CDH12 – Cadherin-12, Homo sapiens

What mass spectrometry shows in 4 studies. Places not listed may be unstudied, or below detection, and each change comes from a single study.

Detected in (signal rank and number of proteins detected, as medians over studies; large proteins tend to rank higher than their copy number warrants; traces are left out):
• prefrontal cortex [#5000 of 8500 (1 study)]
• iPSC-derived dopaminergic neurons [#6100 of 8800 (1 study)]

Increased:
• STM METTL3 inhibitor vs DMSO [secreted proteins in conditioned medium of cultured human cells]: 1.5x (n=4)
• day 5 vs day 0 of doxycycline-induced NGN3 differentiation [human NGN3-inducible iPSC-derived neurons (NGN3m line) differentiated in culture]: quantified only in Day 5 (n=3)
• day 5 vs day 3 of doxycycline-induced NGN3 differentiation [human NGN3-inducible iPSC-derived neurons (NGN3m line) differentiated in culture]: quantified only in Day 5 (n=3)